== PP_4920 (Lipoprotein), Pseudomonas putida ==

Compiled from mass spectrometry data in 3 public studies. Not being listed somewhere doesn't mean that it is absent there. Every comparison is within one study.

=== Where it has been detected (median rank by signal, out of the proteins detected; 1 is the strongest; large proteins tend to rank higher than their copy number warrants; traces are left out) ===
cultured cells  rank 1200 of 3200 (2 studies, 760 to 1600)

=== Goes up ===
Pseudomonas putida KT2440 cells in early exponential growth | 0.2 mM NaF vs no NaF in crcB deletion | 2.3× (n=3)

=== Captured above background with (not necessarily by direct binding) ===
Pseudomonas putida KT2440 cells labeled in situ and enriched on streptavidin | PQQ2 probe vs native PQQ | 2× (n=4)